**Akkermansia muciniphila Amuc_1631 – Carboxyl-terminal protease [B2UM07]**

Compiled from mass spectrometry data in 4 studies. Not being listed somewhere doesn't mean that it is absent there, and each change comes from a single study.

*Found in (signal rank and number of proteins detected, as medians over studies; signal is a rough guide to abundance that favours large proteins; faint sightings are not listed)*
  cultured cells | rank 220 of 1100 (2 studies, 110 to 340)
  feces (Mus musculus with Bacteroides caecimuris with Akkermansia muciniphila) | rank 1800 of 3900 (1 study)

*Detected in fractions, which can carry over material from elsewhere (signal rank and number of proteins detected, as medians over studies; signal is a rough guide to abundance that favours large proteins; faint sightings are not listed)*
  cultured cells, EV-free supernatant | rank 110 of 1000 (1 study)
  cultured cells, extracellular vesicles | rank 210 of 1200 (1 study)

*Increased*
  feces of gnotobiotic mice colonized with Bacteroides caecimuris | added Akkermansia muciniphila vs Bacteroides caecimuris alone, in control mice | quantified only in wild type, +Akkermansia (n=6)
  feces of gnotobiotic mice colonized with Bacteroides caecimuris | added Akkermansia muciniphila vs Bacteroides caecimuris alone, in Hsp60-deleted mice | quantified only in Hsp60 deletion, +Akkermansia (n=6)

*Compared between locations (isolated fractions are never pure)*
  secreted fractions of Akkermansia muciniphila culture medium | extracellular vesicles vs EV-free supernatant | 3.6-fold lower (n=3)